# Chlorocebus sabaeus MYH14 – Myosin heavy chain 14

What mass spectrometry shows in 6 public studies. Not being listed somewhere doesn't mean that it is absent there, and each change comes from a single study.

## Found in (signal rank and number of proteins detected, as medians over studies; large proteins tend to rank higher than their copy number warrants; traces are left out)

• Vero E6 cells | rank 440 of 5100 (2 studies, 240 to 650)
• Vero E6 cells (Chlorocebus sabaeus with Severe acute respiratory syndrome coronavirus 2) | rank 500 of 4300 (5 studies, 280 to 1000)
• COS-7 cells | rank 2200 of 7900 (1 study)